Title: POLR2G (DNA-directed RNA polymerase subunit) in Sus scrofa

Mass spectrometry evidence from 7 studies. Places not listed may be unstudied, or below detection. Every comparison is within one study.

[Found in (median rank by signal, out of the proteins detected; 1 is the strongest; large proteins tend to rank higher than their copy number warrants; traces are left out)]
- peripheral blood mononuclear cells [#1800 of 2800 (1 study)]
- pancreatic ductal organoids [#3200 of 8300 (1 study)]
- liver [#3500 of 5600 (1 study)]
- anterior pituitary cells [#3900 of 6400 (1 study)]
- left atrium [#3600 of 5200 (1 study)]
- pancreas [#4000 of 6000 (1 study)]
- lung [#4200 of 6100 (1 study)]